**Os06g0216700 Glycine-rich protein-like in Oryza sativa**

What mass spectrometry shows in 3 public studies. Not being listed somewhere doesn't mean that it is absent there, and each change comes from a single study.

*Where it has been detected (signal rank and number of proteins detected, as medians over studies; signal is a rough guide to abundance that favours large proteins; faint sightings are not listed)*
• shoot: #1500 of 4300 (1 study)
• shoot (Oryza sativa with Rhizoctonia solani): #1600 of 4300 (1 study)
• leaf: #3300 of 7700 (2 studies, 1800 to 4900)

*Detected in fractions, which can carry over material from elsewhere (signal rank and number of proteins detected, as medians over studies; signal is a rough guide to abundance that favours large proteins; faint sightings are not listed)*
• shoot, extracellular vesicles: #1100 of 3900 (1 study)

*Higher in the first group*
• 150 mM NaCl (12 h) vs untreated — leaves of two-week-old hydroponically grown rice plants — 1.6-fold (n=3)